## TGGT1_245680, Ribosomal protein RPL21, Toxoplasma gondii

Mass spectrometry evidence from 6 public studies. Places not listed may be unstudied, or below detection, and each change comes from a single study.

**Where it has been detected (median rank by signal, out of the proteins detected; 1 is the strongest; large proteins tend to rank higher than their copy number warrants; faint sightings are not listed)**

- tachyzoites [no. 320 of 4400 (3 studies, 310 to 580)]
- cultured cells [no. 300 of 2600 (1 study)]

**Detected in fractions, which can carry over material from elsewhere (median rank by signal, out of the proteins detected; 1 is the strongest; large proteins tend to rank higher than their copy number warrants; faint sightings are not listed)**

- tachyzoites, cytoskeleton [no. 270 of 980 (1 study)]

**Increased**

- cultured human cells; Toxoplasma gondii infection vs uninfected: quantified only in infected (n=6)